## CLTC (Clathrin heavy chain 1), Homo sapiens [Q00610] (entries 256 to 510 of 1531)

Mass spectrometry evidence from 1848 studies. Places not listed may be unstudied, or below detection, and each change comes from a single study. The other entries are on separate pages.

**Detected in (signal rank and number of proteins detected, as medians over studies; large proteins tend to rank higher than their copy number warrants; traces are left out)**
• pancreatic ductal adenocarcinoma xenograft (Homo sapiens with Mus musculus) | rank 39 of 2800 (1 study)
• HAP1 cells | rank 62 of 7100 (11 studies, middle half 46 to 160)
• SW48 cells | rank 43 of 3400 (1 study)
• SK-MEL-28 cells | rank 62 of 7000 (2 studies, 48 to 76)
• astrocytes | rank 47 of 4000 (3 studies, 43 to 67)
• cancer-associated fibroblasts | rank 61 of 6700 (2 studies, 34 to 88)
• Caki-1 cells | rank 35 of 2200 (3 studies, 30 to 65)
• CHME3 cells | rank 46 of 3800 (1 study)
• gastric cancer cell lines | rank 65 of 7500 (1 study)
• chorionic villi | rank 26 of 1100 (2 studies, 13 to 38)
• HFE145 cells | rank 37 of 2400 (1 study)
• T2 cells | rank 52 of 4700 (1 study)
• HEL92.1.7 cells | rank 58 of 5800 (1 study)
• AsPC-1 cells | rank 48 of 4000 (3 studies, 41 to 89)
• NCI-H1650 cells | rank 44 of 3300 (1 study)
• cultured adipocytes | rank 59 of 6000 (1 study)
• PL45 cells | rank 38 of 2500 (1 study)
• NCM460 cells | rank 28 of 1300 (1 study)
• cholangiocytes | rank 66 of 7500 (1 study)
• stem cell-derived cardiomyocyte aggregates | rank 48 of 4000 (1 study)
• ECRF24 cells | rank 44 of 3300 (1 study)
• A549-ACE2 cells | rank 58 of 5700 (3 studies, 40 to 150)
• SUIT-2 cells | rank 37 of 2300 (2 studies, 31 to 43)
• DLD-1 cells | rank 48 of 3800 (9 studies, middle half 39 to 130)
• medulloblastoma tumor | rank 71 of 8300 (1 study)
• tubulointerstitium | rank 28 of 1300 (1 study)
• H4 neuroglioma cells | rank 46 of 3500 (1 study)
• BT12 cells | rank 38 of 2400 (1 study)
• PSN1 cells | rank 74 of 8900 (1 study)
• H9 embryonic stem cells | rank 53 of 4600 (1 study)
• cancer cell lines | rank 66 of 6900 (2 studies, 17 to 110)
• AC16 cells (Homo sapiens with Severe acute respiratory syndrome coronavirus 2) | rank 52 of 4400 (1 study)
• MelJuSo cells | rank 56 of 5000 (2 studies, 32 to 80)
• bronchial epithelial cells (Homo sapiens with Severe acute respiratory syndrome coronavirus 2) | rank 58 of 5400 (1 study)
• dermal lymphatic endothelial cells | rank 54 of 4600 (1 study)
• adipocytes | rank 48 of 3700 (2 studies, 11 to 86)
• breast cell lines | rank 39 of 2300 (1 study)
• dorsolateral prefrontal cortex | rank 43 of 2800 (1 study)
• RPE1 cells | rank 44 of 3000 (6 studies, 31 to 160)
• 1411H cells | rank 37 of 2100 (1 study)
• patient-derived tumoroids | rank 66 of 6600 (1 study)
• bone marrow mesenchymal stromal cells | rank 56 of 4800 (2 studies, 46 to 67)
• RS4;11 cells | rank 62 of 5800 (1 study)
• MDA-MB-231 cells | rank 52 of 4100 (40 studies, middle half 34 to 100)
• MRC-5 cells | rank 40 of 2400 (2 studies, 37 to 43)
• Caco-2 cells | rank 55 of 4500 (7 studies, 42 to 380)
• medulloblastoma | rank 72 of 7700 (2 studies, 65 to 79)
• OCI-AML5 cells | rank 63 of 5900 (1 study)
• SK-N-SH cells (Homo sapiens with Severe acute respiratory syndrome coronavirus 2) | rank 56 of 4600 (1 study)
• meningioma | rank 27 of 1100 (3 studies, 23 to 56)
• lung microvascular endothelial cells | rank 56 of 4600 (1 study)
• pericytes (Homo sapiens with Severe acute respiratory syndrome coronavirus 2) | rank 67 of 6500 (1 study)
• HFFF2 cells | rank 68 of 6700 (1 study)
• PLB-985 cells | rank 64 of 5900 (1 study)
• colon mucosa | rank 51 of 3700 (4 studies, 39 to 59)
• A549-ACE2 cells (Homo sapiens with Severe acute respiratory syndrome coronavirus 2) | rank 63 of 5700 (3 studies, 48 to 140)
• trophectoderm stem cells | rank 46 of 3000 (1 study)
• HL-60 cells | rank 57 of 4600 (6 studies, 18 to 450)
• myoblasts (Homo sapiens with Zika virus) | rank 49 of 3300 (1 study)
• HPAC cells | rank 42 of 2400 (3 studies, 38 to 55)
• lung tumor | rank 59 of 4700 (5 studies, 22 to 160)
• MKN cells | rank 41 of 2200 (1 study)
• SW480 cells | rank 70 of 6500 (9 studies, middle half 44 to 120)
• SET-2 cells | rank 67 of 5900 (1 study)
• ovarian carcinoma | rank 58 of 4400 (1 study)
• NCI-H660 cells | rank 85 of 9500 (1 study)
• foreskin fibroblasts | rank 48 of 3000 (3 studies, 22 to 130)
• T-REx-293 cells | rank 74 of 7100 (2 studies, 45 to 100)
• QH cells | rank 53 of 3500 (1 study)
• BxPC-3 cells | rank 48 of 2800 (4 studies, 26 to 210)
• dentate gyrus | rank 63 of 4900 (1 study)
• cortical neurons | rank 42 of 2200 (1 study)
• CD34+ bone marrow cells | rank 58 of 4100 (1 study)
• ARPE-19 cells | rank 74 of 6600 (2 studies, 34 to 110)
• valve interstitial cells | rank 79 of 7600 (1 study)
• WM-266-4 cells | rank 45 of 2500 (1 study)
• glioblastoma tumor | rank 51 of 3100 (1 study)
• HK-2 cells (Homo sapiens with Severe acute respiratory syndrome coronavirus 2) | rank 60 of 4300 (1 study)
• colorectal cancer organoids | rank 62 of 4600 (4 studies, 35 to 210)
• brain | rank 57 of 3800 (5 studies, 13 to 94)
• MIA PaCa-2 cells | rank 66 of 5100 (13 studies, middle half 52 to 120)
• OCI-AML2 cells | rank 67 of 5200 (2 studies, 62 to 72)
• luminal progenitor cells | rank 71 of 5800 (1 study)
• bronchial epithelial cells | rank 57 of 3700 (3 studies, 51 to 260)
• SW1463 cells | rank 87 of 8600 (1 study)
• 451Lu cells | rank 59 of 4000 (1 study)
• SCaBER cells | rank 69 of 5400 (1 study)
• THP-1 macrophages | rank 60 of 4000 (10 studies, middle half 34 to 180)
• blood platelets | rank 48 of 2600 (4 studies, 18 to 190)
• LNCaP cells | rank 67 of 5000 (8 studies, middle half 41 to 110)
• SD-1 cells | rank 72 of 5700 (1 study)
• RMG-1 cells | rank 48 of 2500 (1 study)
• Capan-2 cells | rank 47 of 2400 (3 studies, 44 to 59)
• hCMEC/D3 cells | rank 71 of 5500 (2 studies, 47 to 95)
• HPAF-II cells | rank 50 of 2700 (3 studies, 49 to 56)
• 293T cells | rank 70 of 5400 (2 studies, 40 to 100)
• HPDE cells | rank 49 of 2500 (1 study)
• BT-549 cells | rank 75 of 5900 (4 studies, 46 to 980)
• UMRC-2 cells | rank 48 of 2400 (1 study)
• KYSE-270 cells | rank 90 of 8300 (1 study)
• CD4+CCR6+ T cells | rank 70 of 5000 (1 study)
• honeycomb cyst airway | rank 59 of 3500 (1 study)
• HFF-1 cells | rank 68 of 4700 (4 studies, 31 to 100)
• SW620 cells | rank 70 of 5000 (6 studies, 50 to 430)
• metastatic pancreatic ductal adenocarcinoma tumor | rank 83 of 7000 (1 study)
• pancreatic islets | rank 68 of 4700 (3 studies, 53 to 72)
• cerebral organoids | rank 76 of 5700 (8 studies, middle half 42 to 190)
• U1 cells (Homo sapiens with Human immunodeficiency virus 1) | rank 80 of 6400 (1 study)
• MSTO-211H spheroids | rank 19 of 360 (1 study)
• OE33 cells | rank 68 of 4600 (2 studies, 49 to 86)
• low-density neutrophils | rank 57 of 3200 (1 study)
• A431/CCKBR cells | rank 60 of 3500 (1 study)
• RH36 cells | rank 66 of 4300 (1 study)
• H226 cells | rank 57 of 3100 (1 study)
• OVCAR-8 cells | rank 79 of 6000 (3 studies, 33 to 200)
• memory T cells | rank 76 of 5500 (1 study)
• air-liquid interface bronchial epithelial cultures (Homo sapiens with Rhinovirus C) | rank 45 of 1900 (1 study)
• RD cells | rank 90 of 7700 (2 studies, 81 to 100)
• astrocytes (Homo sapiens with Severe acute respiratory syndrome coronavirus 2) | rank 77 of 5600 (1 study)
• coronary artery smooth muscle cells | rank 62 of 3600 (2 studies, 60 to 64)
• SiHa cells (Homo sapiens with Human papillomavirus type 16) | rank 65 of 3900 (1 study)
• HBEC3-KT cells | rank 71 of 4600 (1 study)
• K029A cells | rank 85 of 6600 (1 study)
• SUM159PT cells | rank 78 of 5600 (6 studies, 29 to 270)
• adrenal medulla | rank 52 of 2400 (1 study)
• PeTa cells | rank 64 of 3700 (1 study)
• Ishikawa cells | rank 78 of 5400 (2 studies, 60 to 95)
• differentiated neurons | rank 60 of 3200 (1 study)
• dermal fibroblasts | rank 78 of 5300 (10 studies, middle half 46 to 90)
• A2780 cells | rank 91 of 7300 (3 studies, 61 to 170)
• NB4 cells | rank 74 of 4900 (2 studies, 62 to 87)
• pheochromocytoma cells | rank 65 of 3600 (1 study)
• skeletal muscle myotubes | rank 64 of 3400 (2 studies, 14 to 110)
• peripheral blood mononuclear cells | rank 84 of 5900 (5 studies, 57 to 470)
• A375 cells | rank 82 of 5600 (16 studies, middle half 42 to 160)
• SK-HEP-1 cells | rank 66 of 3600 (1 study)
• ReN-derived astrocytes | rank 53 of 2300 (1 study)
• H292 cells | rank 45 of 1700 (1 study)
• intervertebral disc (Homo sapiens with Mycobacterium tuberculosis) | rank 41 of 1400 (1 study)
• Calu-3 cells (Homo sapiens with Severe acute respiratory syndrome coronavirus 2) | rank 95 of 7400 (4 studies, 30 to 220)
• OVCAR-3 cells | rank 95 of 7300 (3 studies, 78 to 240)
• bone marrow stromal cells | rank 59 of 2800 (2 studies, 40 to 78)
• astrocytes (Homo sapiens with Human immunodeficiency virus 1 with Severe acute respiratory syndrome coronavirus 2) | rank 83 of 5600 (1 study)
• Hs 766T cells | rank 54 of 2400 (2 studies, 52 to 57)
• pluripotent stem cell-derived neurons | rank 71 of 4100 (1 study)
• 293T cells (Homo sapiens with Severe acute respiratory syndrome coronavirus 2) | rank 98 of 7600 (1 study)
• cerebral thrombus | rank 26 of 530 (1 study)
• KMS-34 cells | rank 77 of 4700 (1 study)
• U937 cells | rank 83 of 5400 (6 studies, 33 to 470)
• macrophages | rank 68 of 3600 (2 studies, 19 to 120)
• MNT-1 cells | rank 86 of 5800 (2 studies, 38 to 140)
• tumor | rank 90 of 6200 (1 study)
• circulating osteoprogenitor cells | rank 61 of 2900 (1 study)
• peripheral blood leukocytes | rank 73 of 4100 (1 study)
• exocrine pancreas parenchyma | rank 57 of 2500 (1 study)
• parietal cortex | rank 70 of 3700 (1 study)
• embryoid bodies | rank 98 of 7200 (1 study)
• iPSC-derived macrophages | rank 78 of 4500 (4 studies, 42 to 190)
• pancreatic tumor | rank 100 of 8200 (2 studies, 44 to 170)
• gastric tumor tissue | rank 45 of 1500 (1 study)
• limbal epithelial stem cells | rank 75 of 4100 (1 study)
• SK-OV-3 cells | rank 78 of 4400 (4 studies, 28 to 260)
• temporal lobe | rank 72 of 3800 (1 study)
• KARPAS-45 cells | rank 68 of 3400 (1 study)
• motor cortex | rank 65 of 3000 (1 study)
• MDA-MB-435 cells | rank 53 of 2000 (1 study)
• induced pluripotent stem cells | rank 98 of 7000 (20 studies, middle half 51 to 200)
• synovial fibroblasts | rank 55 of 2200 (3 studies, 35 to 650)
• platelets | rank 66 of 3100 (7 studies, 31 to 160)
• PEER cells | rank 69 of 3400 (1 study)
• SiHa cells | rank 45 of 1400 (1 study)
• T24 cells | rank 78 of 4400 (4 studies, 7 to 350)
• colorectal tumor | rank 76 of 4000 (5 studies, 41 to 180)
• ALL-SIL cells | rank 69 of 3300 (1 study)
• Caki-2 cells | rank 55 of 2100 (2 studies, 41 to 69)
• LOUCY cells | rank 73 of 3600 (1 study)
• activated CD4+ T cells | rank 71 of 3400 (1 study)
• induced neurons | rank 93 of 5900 (5 studies, 26 to 130)
• endothelial colony forming cells | rank 110 of 8300 (1 study)
• Expi293F cells | rank 71 of 3400 (1 study)
• NUGC-4 cells | rank 59 of 2300 (1 study)
• Huh7 cells (Homo sapiens with Severe acute respiratory syndrome coronavirus 2) | rank 94 of 5900 (2 studies, 88 to 100)
• iPSC-derived cardioids | rank 83 of 4600 (1 study)
• JSQ-3 cells | rank 70 of 3300 (1 study)
• ileum | rank 73 of 3500 (1 study)
• brown adipocytes | rank 68 of 3100 (1 study)
• pancreatic cancer cells | rank 98 of 6300 (3 studies, 54 to 170)
• CCRF-CEM cells | rank 75 of 3600 (1 study)
• neural stem cell spheroids | rank 64 of 2600 (1 study)
• ME-1 cells | rank 95 of 5800 (1 study)
• SCC61 cells | rank 72 of 3300 (1 study)
• prostate cancer organoids | rank 110 of 7100 (1 study)
• MOLT-16 cells | rank 73 of 3400 (1 study)
• occipital cortex | rank 78 of 3800 (1 study)
• CFPAC-1 cells | rank 59 of 2200 (2 studies, 52 to 66)
• T47D cells | rank 82 of 4300 (8 studies, middle half 28 to 180)
• QBI-293 cells | rank 110 of 7000 (1 study)
• lung adenocarcinoma cells | rank 110 of 7100 (2 studies, 44 to 170)
• RPMI-8226 cells | rank 89 of 4900 (3 studies, 87 to 310)
• endothelial cells | rank 66 of 2700 (2 studies, 13 to 120)
• retina | rank 82 of 4100 (2 studies, 17 to 150)
• HUVEC | rank 100 of 6000 (7 studies, 22 to 160)
• OMM2.3 cells | rank 74 of 3300 (1 study)
• SH-SY5Y cells | rank 110 of 7100 (15 studies, middle half 34 to 130)
• iPSC-derived podocytes | rank 76 of 3400 (1 study)
• gingival fibroblasts (Homo sapiens with Human alphaherpesvirus 1) | rank 94 of 5200 (1 study)
• Burkitt lymphoma tumor | rank 91 of 4900 (1 study)
• MO3.13 cells | rank 57 of 1800 (4 studies, 25 to 140)
• melanoma | rank 110 of 7300 (3 studies, 62 to 410)
• H1688 cells | rank 62 of 2200 (1 study)
• MKN45 cells | rank 66 of 2400 (1 study)
• hESC-derived organoids | rank 110 of 7200 (1 study)
• low-grade serous ovarian carcinoma cell lines | rank 100 of 5500 (1 study)
• H1792 cells | rank 73 of 2900 (1 study)
• HPNE cells | rank 70 of 2600 (2 studies, 33 to 110)
• skin-derived mast cells | rank 87 of 4100 (1 study)
• brainstem organoids | rank 75 of 3000 (1 study)
• LP-1 cells | rank 120 of 8100 (1 study)
• breast tumor | rank 84 of 3700 (8 studies, middle half 46 to 190)
• HFF-1 cells (Homo sapiens with Monkeypox virus) | rank 76 of 3000 (1 study)
• Panc-1 cells | rank 100 of 5300 (9 studies, middle half 58 to 190)
• umbilical vein endothelial cells | rank 89 of 4100 (6 studies, 32 to 220)
• cerebral cortex | rank 96 of 4600 (6 studies, 18 to 150)
• NCI-H838 cells | rank 79 of 3100 (1 study)
• naive T cells | rank 100 of 5400 (1 study)
• monocyte-derived macrophages | rank 83 of 3400 (11 studies, middle half 46 to 150)
• C1R cells | rank 67 of 2200 (1 study)
• ChiPS4 cells | rank 88 of 3900 (1 study)
• granulosa cells | rank 90 of 4000 (4 studies, 31 to 240)
• OPM-2 cells | rank 130 of 8100 (1 study)
• HEK293T cells | rank 98 of 4700 (50 studies, middle half 48 to 220)
• neuroepithelial stem cells | rank 82 of 3200 (1 study)
• ascending colon | rank 69 of 2300 (1 study)
• olfactory bulb | rank 80 of 3000 (2 studies, 19 to 140)
• embryonic stem cells | rank 120 of 7100 (6 studies, 25 to 1900)
• SeAx cells | rank 86 of 3500 (1 study)
• aortic endothelial cells | rank 120 of 6100 (2 studies, 50 to 180)
• germinal vesicle oocytes | rank 120 of 6000 (1 study)
• endometrial stromal cells | rank 53 of 1300 (1 study)
• glomerulus | rank 60 of 1600 (6 studies, 19 to 280)
• 2-cell embryo | rank 120 of 6100 (1 study)
• BEAS-2B cells | rank 76 of 2500 (3 studies, 44 to 300)
• P12-ICHIKAWA cells | rank 88 of 3300 (1 study)
• iPSC-derived neurons | rank 120 of 6600 (5 studies, 30 to 330)
• middle temporal gyrus | rank 87 of 3200 (1 study)
• cardiac endothelial cells | rank 140 of 8400 (1 study)
• MM.1S cells | rank 120 of 5600 (8 studies, middle half 66 to 160)
• thymus | rank 86 of 3100 (1 study)
• epidermis | rank 60 of 1400 (4 studies, 31 to 400)
• bone marrow mesenchymal progenitor cells | rank 92 of 3500 (1 study)
• RC-K8 cells | rank 140 of 7800 (1 study)
• colon cancer cells | rank 120 of 6100 (1 study)
• EA.hy926 cells | rank 140 of 7900 (2 studies, 130 to 150)
• adipose-derived stem cells | rank 88 of 3100 (1 study)
• adrenal gland | rank 130 of 6300 (3 studies, 91 to 180)